# Cof-type HAD-IIB family hydrolase (SAUSA300_0874) in Staphylococcus aureus

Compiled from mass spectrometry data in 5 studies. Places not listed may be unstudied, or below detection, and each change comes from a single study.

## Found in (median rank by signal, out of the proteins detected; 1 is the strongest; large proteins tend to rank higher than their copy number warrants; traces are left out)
  cultured cells — no. 650 of 1500 (5 studies, 530 to 750)

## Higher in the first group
  6 µM L15 (5 h) vs DMSO, in Staphylococcus aureus USA300 Lac (JE2) cells: 2× (n=4)

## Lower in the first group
  6 h vs 3 h of growth, in secreted proteins from Staphylococcus aureus USA300 LAC cultures grown in TSB: quantified only in 3 h (n=4)